Title: VIT_07s0005g00250 (Co-chaperone protein p23), Vitis vinifera

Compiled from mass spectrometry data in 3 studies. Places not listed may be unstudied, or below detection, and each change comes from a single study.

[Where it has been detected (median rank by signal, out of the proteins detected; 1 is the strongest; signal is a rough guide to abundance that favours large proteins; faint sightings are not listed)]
- leaf petiole; rank 820 of 3900 (1 study)
- berry mesocarp; rank 530 of 1400 (1 study)
- berry skin; rank 600 of 1000 (1 study)
- berry skin (Vitis vinifera with Vitis labrusca); rank 540 of 820 (1 study)
- berry skin (Vitis vinifera with Vitis berlandieri with Vitis riparia); rank 620 of 1000 (1 study)
- leaf (Vitis vinifera with Grapevine red blotch virus); rank 1100 of 3000 (1 study)
- leaf; rank 1200 of 2900 (1 study)
- leaf petiole (Vitis vinifera with Grapevine red blotch virus); rank 1500 of 4000 (1 study)
- young leaf; rank 1400 of 2400 (1 study)
- young leaf (Vitis vinifera with Grapevine red blotch virus); rank 1400 of 2400 (1 study)

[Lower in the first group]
- berry mesocarp of Niagara Rosada grapevine; veraison vs pre-veraison: 2.8x (n=3)
- berry mesocarp of Niagara Rosada grapevine; post-veraison vs pre-veraison: 2x (n=3)